# Rbm28 RNA-binding protein 28, Mus musculus

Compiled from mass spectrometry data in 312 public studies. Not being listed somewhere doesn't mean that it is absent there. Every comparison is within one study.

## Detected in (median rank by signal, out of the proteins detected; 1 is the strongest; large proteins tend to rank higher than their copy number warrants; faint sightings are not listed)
• LLC cells — rank 300 of 5500 (1 study)
• B16 cells — rank 310 of 5600 (1 study)
• immortalized macrophages — rank 310 of 4900 (1 study)
• MH22a cells — rank 350 of 6300 (1 study)
• lymph node T cells — rank 450 of 7000 (1 study)
• γδT17 cells — rank 450 of 6100 (1 study)
• B16-F10 cells — rank 550 of 7400 (1 study)
• N9 microglia — rank 520 of 6300 (1 study)
• E0771 cells — rank 510 of 6000 (1 study)
• NSC-34 cells — rank 820 of 6300 (1 study)
• spinal cord neural stem cells — rank 840 of 5400 (1 study)
• LM3 cells — rank 940 of 5800 (1 study)
• Y1 cells — rank 740 of 3400 (1 study)
• blood progenitor cells — rank 1300 of 8300 (1 study)
• ML-1 cells — rank 1200 of 7000 (1 study)
• CGR8 cells — rank 1100 of 6000 (1 study)
• Th17 cells — rank 1000 of 4600 (2 studies, 1000 to 1100)
• colon epithelium (Mus musculus with Citrobacter rodentium) — rank 1200 of 6300 (1 study)
• cancer-associated fibroblasts — rank 1200 of 5500 (1 study)
• MEF cells — rank 1200 of 5100 (1 study)
• J774A.1 cells — rank 1300 of 5900 (1 study)
• naive CD8+ T cells — rank 1100 of 4700 (2 studies, 920 to 1400)
• Neuro-2a cells — rank 1400 of 6900 (3 studies, 1000 to 1400)
• gastruloids — rank 1200 of 5000 (1 study)
• Th2 cells — rank 1400 of 7200 (2 studies, 1300 to 1600)
• embryo — rank 1300 of 5700 (1 study)
• IMG microglial cells — rank 1500 of 7700 (2 studies, 1400 to 1700)
• embryonic stem cells — rank 1200 of 5000 (24 studies, middle half 920 to 1500)
• muscle satellite cells — rank 910 of 2700 (1 study)
• pancreatic cancer organoids — rank 1300 of 5100 (1 study)
• spinal cord stem cell cultures — rank 1200 of 4900 (1 study)
• activated B cells — rank 1600 of 7800 (2 studies, 1200 to 1900)
• RAW264.7 cells — rank 1300 of 5100 (4 studies, 900 to 1900)
• CD4+ T cells — rank 1500 of 7100 (7 studies, 1200 to 3500)
• BV-2 cells — rank 1400 of 6100 (4 studies, 770 to 2600)
• T cells — rank 1300 of 5100 (4 studies, 1100 to 1800)
• Pfa1 cells — rank 1200 of 4100 (1 study)
• embryo head — rank 1600 of 7400 (1 study)
• spermatogonia — rank 1500 of 5900 (2 studies, 1400 to 1600)
• T-cell blasts — rank 1300 of 4100 (1 study)
• BMA3.1A7 cells — rank 1500 of 5500 (1 study)
• colon epithelial cells — rank 1700 of 6800 (3 studies, 1500 to 2300)
• cortical GFP-negative cells — rank 1400 of 4700 (1 study)
• B cells — rank 1600 of 6000 (3 studies, 1000 to 1900)
• Ba/F3 cells — rank 1400 of 4900 (3 studies, 1300 to 1500)
• spleen B cells — rank 1600 of 5900 (2 studies, 1500 to 1700)
• spermatocytes — rank 1700 of 7000 (1 study)
• NIH-3T3 cells — rank 1500 of 4900 (7 studies, 910 to 2300)
• CD8+ T cells — rank 1700 of 6600 (13 studies, middle half 1000 to 1900)
• fibroblasts — rank 1700 of 6400 (2 studies, 1500 to 2000)
• anterior presomitic mesoderm — rank 1900 of 7500 (1 study)
• cytotoxic T cells — rank 1800 of 6600 (5 studies, 1200 to 2100)
• preCFU-E bone marrow progenitors — rank 1500 of 4400 (1 study)
• hepatoma cells — rank 2000 of 8600 (1 study)
• head — rank 1700 of 5800 (1 study)
• pancreas — rank 2000 of 7900 (1 study)
• Pfa1 embryonic fibroblasts — rank 1000 of 1900 (1 study)
• somites — rank 2000 of 7500 (1 study)
• posterior presomitic mesoderm — rank 2000 of 7400 (1 study)
• CT26 cells — rank 1100 of 2100 (1 study)
• CLU177 cells — rank 1500 of 4100 (1 study)
• pluripotent stem cells — rank 2000 of 7000 (1 study)
• bEnd.3 cells — rank 1800 of 5600 (1 study)
• preMegE bone marrow progenitors — rank 1600 of 4200 (1 study)
• hematopoietic progenitor cells — rank 2000 of 6600 (1 study)
• MutuDC cells — rank 2000 of 6400 (1 study)
• microglia — rank 2100 of 7200 (4 studies, 820 to 3800)
• primary myoblasts — rank 1800 of 5000 (2 studies, 760 to 2800)
• blood myeloid cells — rank 2000 of 6000 (1 study)
• leukemia stem cells — rank 2000 of 6100 (2 studies, 1600 to 2400)
• glomeruli — rank 2600 of 9700 (1 study)
• pre-B cells — rank 1500 of 3100 (1 study)
• muscle stem cells — rank 2100 of 5800 (2 studies, 1600 to 2500)
• Hepa 1-6 cells — rank 2400 of 7800 (1 study)
• blastocyst — rank 1900 of 4400 (3 studies, 1400 to 2600)
• embryonic fibroblasts — rank 2200 of 5900 (22 studies, middle half 1300 to 2800)
• cortical astrocytes — rank 2300 of 6500 (1 study)
• mIMCD-3 cells — rank 2000 of 5100 (2 studies, 1200 to 2800)
• naive CD4+ T cells — rank 1800 of 3800 (2 studies, 1600 to 1900)
• Hoxb8-FL cells — rank 1500 of 2600 (1 study)
• 8-cell embryo — rank 1800 of 3900 (2 studies, 1500 to 2100)
• intestinal organoids — rank 1900 of 4600 (1 study)
• natural killer cells — rank 1900 of 4600 (2 studies, 1500 to 2400)
• bone marrow inflammatory monocytes — rank 2400 of 6700 (1 study)
• bone marrow-derived macrophages — rank 2300 of 6100 (7 studies, 1900 to 4600)
• spinal cord macrophages — rank 2700 of 8400 (1 study)
• AML cells — rank 2200 of 5600 (1 study)
• glomerular endothelial cells — rank 1900 of 4000 (1 study)
• peritoneal exudate cells — rank 2100 of 4700 (1 study)
• bone marrow pro/pre-B cells — rank 2000 of 4200 (1 study)
• osteoclasts — rank 1800 of 3400 (1 study)
• tenocytes — rank 2400 of 6200 (1 study)
• KP-1 cells — rank 1900 of 3600 (1 study)
• kidney glomerulus — rank 2900 of 8800 (1 study)
• KPK cells — rank 1900 of 3700 (1 study)
• immortalized bone marrow-derived macrophages — rank 2100 of 4300 (4 studies, 1800 to 2200)
• mesangial cells — rank 1900 of 3500 (1 study)
• glomerulus — rank 2600 of 6300 (3 studies, 1500 to 3100)
• fetal liver HSPCs — rank 2000 of 3800 (1 study)
• marginal zone B cells — rank 2400 of 4900 (1 study)
• splenic marginal zone B cells — rank 2400 of 4900 (1 study)
• small cell lung cancer cells — rank 2600 of 5700 (1 study)
• bone marrow monocytes — rank 2200 of 4100 (1 study)
• forebrain — rank 3000 of 7600 (1 study)
• paw skin — rank 3000 of 6900 (2 studies, 2200 to 3700)
• 3T3-L1 adipocytes — rank 2000 of 3000 (1 study)
• lung tumor — rank 2600 of 5000 (2 studies, 2400 to 2800)
• liver — rank 2900 of 6200 (20 studies, middle half 2600 to 3200)
• Hoxb8 progenitor cells — rank 2500 of 4800 (1 study)
• mast cells — rank 3000 of 6600 (1 study)
• cardiomyocytes — rank 2800 of 5800 (2 studies, 2700 to 2900)
• lineage-negative bone marrow cells — rank 2400 of 4000 (1 study)
• neural stem cells — rank 2900 of 6000 (2 studies, 1900 to 3900)
• GT1-7 cells — rank 2400 of 4200 (1 study)
• C2C12 cells — rank 2900 of 6100 (2 studies, 2700 to 3200)
• brown adipose tissue — rank 3000 of 6300 (2 studies, 2000 to 4000)
• diaphragm — rank 3000 of 6100 (1 study)
• podocytes — rank 2800 of 5500 (2 studies, 2100 to 3500)
• kidney — rank 3300 of 7500 (4 studies, 2000 to 5000)
• pancreatic cancer cells — rank 3200 of 7100 (1 study)
• hepatocytes — rank 3200 of 7100 (2 studies, 2200 to 4300)
• round spermatids — rank 3200 of 7000 (1 study)
• lung fibroblasts — rank 3300 of 7100 (1 study)
• neural retina — rank 3100 of 6200 (2 studies, 2300 to 3900)
• pancreatic epithelial cells — rank 2900 of 5400 (1 study)
• brain — rank 3500 of 7600 (5 studies, 1800 to 5100)
• activated CD4+ T cells — rank 2700 of 4400 (1 study)
• Paneth cells (Mus musculus with Salmonella enterica) — rank 2800 of 4600 (1 study)
• Paneth cells — rank 2800 of 4600 (1 study)
• macrophages — rank 3100 of 5500 (2 studies, 2400 to 3800)
• neuroblastoma tumor — rank 3800 of 8200 (2 studies, 3200 to 4400)
• induced regulatory T cells — rank 2600 of 3800 (1 study)
• jejunum — rank 3700 of 7600 (2 studies, 3600 to 3800)
• forebrain excitatory neurons — rank 2900 of 4700 (1 study)
• gastric epithelial cells — rank 2800 of 4400 (1 study)
• spleen — rank 3900 of 8100 (7 studies, 1200 to 5000)
• MIN6 cells — rank 4000 of 8300 (1 study)
• small intestine epithelium — rank 3100 of 4900 (1 study)
• peritoneal mast cells — rank 3000 of 4700 (1 study)
• colon (Mus musculus with Citrobacter rodentium) — rank 3000 of 4700 (1 study)
• thymus — rank 3900 of 7900 (2 studies, 3400 to 4400)
• cortical neurons — rank 4100 of 8600 (1 study)
• visceral adipose tissue — rank 4200 of 8700 (1 study)
• subcutaneous adipose tissue — rank 4200 of 8700 (1 study)
• forearm bone — rank 3600 of 6400 (1 study)
• iKras PDAC cells — rank 3300 of 5100 (1 study)
• cultured microglia — rank 3900 of 7000 (1 study)
• calvaria — rank 3100 of 4600 (1 study)
• striatum — rank 4400 of 8800 (1 study)
• epididymal white adipose tissue — rank 3300 of 4800 (1 study)
• lung — rank 4100 of 7300 (8 studies, middle half 3100 to 5000)
• peritoneal macrophages — rank 4000 of 6800 (1 study)
• femur — rank 3900 of 6200 (1 study)
• preosteoclasts — rank 3700 of 5600 (1 study)
• ovary — rank 3900 of 5900 (1 study)
• liver sinusoidal endothelial cells — rank 4100 of 6500 (1 study)
• intestinal epithelial cells — rank 4300 of 7300 (1 study)
• primary neurons — rank 4900 of 9200 (1 study)
• kidney tubules — rank 4000 of 6100 (2 studies, 3600 to 4300)
• cerebral cortex — rank 4700 of 8600 (1 study)
• pelvis — rank 4000 of 6100 (1 study)
• mini-oocytes — rank 4000 of 6000 (1 study)
• colon — rank 4900 of 8800 (3 studies, 4200 to 5600)
• testis — rank 4600 of 7200 (3 studies, 3500 to 6700)
• splenic red pulp macrophages — rank 4400 of 6400 (1 study)
• stomach — rank 5200 of 8000 (2 studies, 5100 to 5300)
• hippocampus — rank 5400 of 8400 (1 study)
• intestine — rank 5500 of 8000 (1 study)
• thoracic aorta — rank 5500 of 7900 (1 study)

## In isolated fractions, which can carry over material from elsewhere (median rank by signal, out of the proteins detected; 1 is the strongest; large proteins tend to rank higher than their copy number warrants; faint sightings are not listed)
• embryonic stem cells, chromatin — rank 250 of 3400 (6 studies, 220 to 430)
• pluripotent stem cells, chromatin — rank 380 of 5600 (1 study)
• early differentiated embryonic stem cells, chromatin — rank 390 of 4200 (1 study)
• embryonic stem cells, nucleus — rank 420 of 4200 (3 studies, 380 to 1100)
• epiblast stem cells, chromatin — rank 460 of 4000 (1 study)
• leptotene/zygotene spermatocytes, chromatin — rank 340 of 1700 (1 study)
• embryonic stem cells, mitotic chromosomes — rank 480 of 3100 (1 study)
• iKras PDAC cells, RNA-bound proteins (OOPS interface) — rank 410 of 2200 (1 study)
• forebrain excitatory neurons, nucleus — rank 410 of 2100 (1 study)
• 8661 pancreatic cancer cells, culture medium — rank 460 of 2600 (1 study)
• neocortex, polysomes — rank 460 of 2000 (1 study)
• embryonic stem cells, nuclear extract — rank 690 of 3800 (1 study)
• liver, pericentric heterochromatin — rank 540 of 2100 (1 study)
• C2C12 cells, nucleus — rank 900 of 5800 (1 study)
• neocortex, 80S ribosomes — rank 580 of 2200 (1 study)
• mesothelial cells, membranes — rank 1000 of 3700 (1 study)
• heart left ventricle, soluble fraction — rank 1100 of 3800 (1 study)
• stem cells, chromatin — rank 1300 of 4600 (1 study)

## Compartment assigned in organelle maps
• nucleus — liver, RAW264.7 cells
• nucleus, non-chromatin — E14TG2a cells

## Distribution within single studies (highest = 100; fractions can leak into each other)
• blastocyst 100, morula 65, 8-cell embryo 55, 4-cell embryo 21, down to MII oocytes 8
• microglia 100, BV-2 cells 65, cultured microglia 19
• paw skin 100, dorsal root ganglion 15, dorsal spinal cord 11

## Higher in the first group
• mouse oocytes and preimplantation embryos | 8-cell embryo vs 4-cell embryo | 2.6-fold (n=3)
• primary B cells from mouse lymph nodes, activated in culture | LPS + IL-4 stimulation vs naive | 1.6-fold (n=3)
• primary B cells from mouse lymph nodes | activated vs naive | 1.8-fold (n=3)
• CD19+ B cells sorted from lymph nodes of adult C57BL/6 mice | LPS and IL-4 (24 h) vs naive | 1.5-fold (n=3)
• splenic CD23+ B cells from mice, purified and stimulated in vitro | TLR9 ligand added vs none, in wild-type B cells stimulated with anti-IgM and anti-CD40 | 1.7-fold (n=4)
• splenic CD23+ B cells from mice, purified and stimulated in vitro | TLR9 ligand added vs none, in Rock1 knockout B cells stimulated with anti-IgM and anti-CD40 | 1.7-fold (n=4)
• B cells purified from lymph nodes of adult C57BL/6 mice | anti-IgM + anti-CD40 + IL-4 (40 h) vs naive | 1.6-fold (n=3)
• blastocysts from C57BL/6J female x PWK/PhJ male mice, cultured in vitro from 8-cell embryos vs full-grown oocytes of C57BL/6J female mice | blastocyst vs full-grown oocyte | quantified only in Blastocyst (n=2)
• EpCAM+ colonic epithelial cells sorted from distal colon of C57BL/6 mice | wild-type C. rodentium-attached cells (6 dpi) vs uninfected | 1.6-fold (n=3)
• EpCAM+ colonic epithelial cells sorted from distal colon of C57BL/6 mice | CRM12 C. rodentium-attached cells (6 dpi) vs uninfected | 1.8-fold (n=3)
• mouse embryonic fibroblasts and early iPSC colonies during reprogramming with Yamanaka factors | CYLD-deficient vs wild-type, day 3 of reprogramming | 1.6-fold (n=3)
• mouse embryonic fibroblasts and early iPSC colonies during reprogramming with Yamanaka factors | CYLD-deficient vs wild-type, day 4 of reprogramming | 1.8-fold (n=3)
• intestinal epithelial cells isolated from the colon of mice | wild-type Citrobacter rodentium infection vs uninfected | 2.4-fold (n=2)
• kidney of male mice | ischemia-reperfusion injury vs sham, both on control diet | 1.5-fold (n=3)
• kidney of male mice | ischemia-reperfusion injury vs sham, both on methionine-deprived diet | 1.7-fold (n=3)
• mouse oocytes and preimplantation embryos | late 2-cell embryo vs late 1-cell embryo | quantified only in late 2-cell (n=3)
• liver of mice | liver-specific Lonp1 knockout vs wild type | 2.3-fold (n=3)
• allograft tumors of mouse melanoma cells grown in C57BL/6 mice | Ndufs4 knockout vs non-targeting control | 1.3-fold (n=4)
• naive CD4+ T cells purified from spleens of mice | 24 h activation with anti-CD3/CD28 vs resting, young mice | 3.7-fold (n=3)
• sciatic nerve of 4-week-old male mice | spared nerve injury vs sham surgery, 14 days after | 1.5-fold (n=6)

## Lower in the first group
• splenic follicular B cells from mice, sorted and activated in culture with anti-IgM and IL-4 for 24 h | Myc knockout vs control | 1.5-fold (n=3)
• primary B cells from mouse lymph nodes, activated in culture | rapamycin vs no rapamycin, both with anti-IgM + anti-CD40 + IL-4 | 1.5-fold (n=3)
• mouse Ba/F3 cells expressing FLT3-ITD with the insertion in the juxtamembrane domain | quizartinib (24 h) vs untreated | 1.7-fold (n=4)
• mouse Ba/F3 cells expressing FLT3-ITD with the insertion in the tyrosine kinase domain | quizartinib (24 h) vs untreated | 1.6-fold (n=4)
• cytoplasmic fraction of bone marrow cells from INR leukemic mice co-cultured with bone marrow endothelial cells | Compound 27 Elovl1 inhibitor (5 days) vs vehicle | 1.8-fold (n=3)
• decellularized extracellular matrix of colon from mice | DSS colitis day 10 vs healthy | 2-fold (n=5)
• decellularized extracellular matrix of colon from mice | DSS colitis day 80 vs healthy | 2.7-fold (n=5)
• EpCAM+ colonic epithelial cells sorted from distal colon of C57BL/6 mice | C. rodentium-attached vs non-attached cells, wild-type infection at 6 dpi | 1.9-fold (n=3)
• EpCAM+ colonic epithelial cells sorted from distal colon of C57BL/6 mice | C. rodentium-attached vs non-attached cells, CRM12 infection at 6 dpi | 1.4-fold (n=3)
• cultured dorsal root ganglion explants of adult wild-type mice | oxaliplatin (50 uM, 48 h) vs vehicle | 1.8-fold (n=4)
• cultured dorsal root ganglion explants of adult wild-type mice | oxaliplatin (25 uM, 48 h) vs vehicle | 1.7-fold (n=4)
• chromatin purified by SPACE from 46C mouse embryonic stem cells | 2i + LIF medium vs serum + LIF medium | 1.7-fold (n=2)
• neutrophils differentiated from mouse Hoxb8 cells for 4 days vs mouse Hoxb8 cell-derived progenitors, before differentiation | day 4 neutrophils vs day 0 progenitors, control cells | 2.5-fold (n=3)
• immortalized mouse macrophages (wild type) | LPS (6 h) vs untreated | 2.2-fold (n=3)
• immortalized mouse macrophages (wild type) | LPS (24 h) vs untreated | 2-fold (n=3)
• immortalized mouse macrophages with CRISPR MARCKS knockout | LPS (6 h) vs untreated, in MARCKS knockout cells | 2.5-fold (n=3)
• immortalized mouse macrophages with CRISPR MARCKS knockout | LPS (24 h) vs untreated, in MARCKS knockout cells | 2.4-fold (n=3)
• mini-gut organoids grown from mouse Lgr5+ intestinal stem cells in Matrigel | differentiated enterocyte-like state (Wnt inhibition with IWP-2) vs crypt-like state (Wnt stimulation with CHIR99021) | 4.7-fold (n=3)
• mini-gut organoids grown in Matrigel from mouse Lgr5+ intestinal stem cells | differentiated (Wnt inhibition, IWP-2) vs crypt-like (Wnt stimulation, CHIR99021) | 4.6-fold (n=3)
• kidney of C57BL/6J mice | 4 weeks vs 1 week of age | 1.9-fold (n=10)
• mouse kidney medullary (KM) cells | ethanol vs untreated, in Bbs4 knockout cells | quantified only in Bbs4 KO untreated (n=3)
• quiescent primary lung fibroblasts from mice, grown to confluence in culture | 450 mOsm/l medium vs 350 mOsm/l control, both at 37 °C | 1.3-fold (n=2)
• macrophages differentiated in culture from mouse Hoxb8 progenitors with M-CSF | poly(I:C) (10 µg/ml, 24 h) vs untrained | 2-fold (n=4)
• mouse mammary tumour cells with a conditional p38a (Mapk14) allele, SILAC-labelled cultures | p38a deletion (4-hydroxytamoxifen) vs ethanol vehicle | 1.6-fold (n=7)
• mouse MH22a hepatoma cells | tirapazamine-resistant subline (kept in 5 µM tirapazamine) vs parental line | 1.4-fold (n=3)
• polysome fraction from neocortex of CD-1 mice | E17 vs E15.5 | 1.9-fold (n=3)
• mouse NIH-3T3 fibroblasts | valinomycin vs vehicle | 1.7-fold (n=3)
• oocytes isolated from mouse ovaries | postnatal day 5 vs day 2 | 1.7-fold (n=6)

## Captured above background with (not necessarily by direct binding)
• affinity pull-downs from cultured mouse cells | FUS pull-down vs control pull-down | 3.5-fold (n=4)
• EU-RNA click-chemistry pull-downs from mouse embryonic stem cells | EU-labelled vs no-EU control, 0 h of NANOG degradation | 5.1-fold (n=3)
• EU-RNA click-chemistry pull-downs from mouse embryonic stem cells | EU-labelled vs no-EU control, 2 h of NANOG degradation | 3.6-fold (n=3)
• EU-RNA click-chemistry pull-downs from mouse embryonic stem cells | EU-labelled vs no-EU control, 6 h of NANOG degradation | 3.3-fold (n=3)
• co-immunoprecipitations from mouse N2A cells expressing HA-tagged human SFPQ variants or empty vector | wild-type SFPQ pull-down vs empty vector | 2.3-fold (n=4)
• co-immunoprecipitations from mouse N2A cells expressing HA-tagged human SFPQ variants or empty vector | altSFPQ pull-down vs empty vector | 2.2-fold (n=4)
• streptavidin pull-downs of biotinylated proteins from S-phase synchronized mouse NIH3T3 cells | POLE3-TurboID pull-down vs control | quantified only in POLE3 (n=2)
• streptavidin pull-downs of biotinylated proteins from S-phase synchronized mouse NIH3T3 cells | POLE4-TurboID pull-down vs control | quantified only in POLE4 (n=2)
• anti-FLAG pull-downs from nuclear extracts of mouse P19 cells expressing Trnp1 | FLAG-Trnp1 pull-down vs untagged Trnp1 control | 3.1-fold (n=3)
• anti-EED pull-downs from mouse trophoblast stem cells | EED pull-down from wild-type vs Eed knockout cells | 5.5-fold (n=3)

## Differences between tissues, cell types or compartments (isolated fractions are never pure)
• Mus musculus | GFP-positive interneurons vs GFP-negative cells, both sham | 2.9-fold higher (n=6)
• Mus musculus nuclear extract | kidney vs liver, ZT4 | 2.4-fold lower (n=3)
• Mus musculus liver | pericentric heterochromatin vs whole nuclei, liver | 18-fold higher (n=3)
• Mus musculus nuclear extract | lung vs liver, ZT7 | 2.4-fold lower (n=3)
• Mus musculus | outer nuclear layer vs photoreceptor segments, in control mice | 5.9-fold higher (n=6)
• Mus musculus T-cell blasts | exosomes vs parental cell lysate | 3.1-fold lower (n=3)

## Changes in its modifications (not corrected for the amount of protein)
• S231 and/or S239 phosphorylation (Q8CGC6): quiescent primary lung fibroblasts from mice, grown to confluence in culture | 450 mOsm/l medium vs 350 mOsm/l control, both at 37 °C | 1.5-fold lower (n=2)
• S97 phosphorylation (Q8CGC6): mouse Ba/F3 pro-B cells expressing JAK2 | EPO vs untreated, wild-type JAK2 | 9.1-fold lower (n=4)
• S97 phosphorylation (Q8CGC6): mouse Ba/F3 pro-B cells expressing JAK2 | ruxolitinib and EPO vs EPO alone, wild-type JAK2 | 13-fold higher (n=4)